Title: EPS8L2 (EPS8 like 2), Canis lupus

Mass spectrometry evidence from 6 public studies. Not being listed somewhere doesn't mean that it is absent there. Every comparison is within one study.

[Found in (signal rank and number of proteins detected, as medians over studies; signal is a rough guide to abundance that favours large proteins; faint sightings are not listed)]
* mammary tumor [#920 of 2000 (1 study)]
* SI-6 cells (Canis lupus familiaris with Influenza A virus) [#820 of 1300 (1 study)]
* MDCK cells (Canis lupus familiaris with Influenza A virus) [#860 of 1300 (1 study)]

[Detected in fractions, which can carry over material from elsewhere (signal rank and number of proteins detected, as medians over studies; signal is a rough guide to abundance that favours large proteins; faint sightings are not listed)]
* jejunum, mucus [#580 of 3500 (1 study)]
* ileum, mucus [#620 of 3100 (1 study)]
* distal colon, mucus [#690 of 3600 (1 study)]
* duodenum, mucus [#790 of 3300 (1 study)]
* proximal colon, mucus [#810 of 3200 (1 study)]

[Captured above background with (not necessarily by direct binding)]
* OSBP-TurboID vs wild-type cells without TurboID [streptavidin pull-downs from canine MDCK cells stably expressing OSBP-TurboID-HA vs streptavidin pull-downs from wild-type canine MDCK cells without TurboID]: quantified only in DMSO (n=3)
* BirA*-Afadin fusions vs BirA* alone [streptavidin pull-downs of biotinylated proteins from MDCK T23 cells]: quantified only in Afadin BioID (n=2)
* Pals1-APEX2-EGFP with H2O2 (0 min) vs no-peroxide control [streptavidin pull-downs of APEX2 proximity-labelled proteins from MDCK-II cells]: 7.6x (n=3)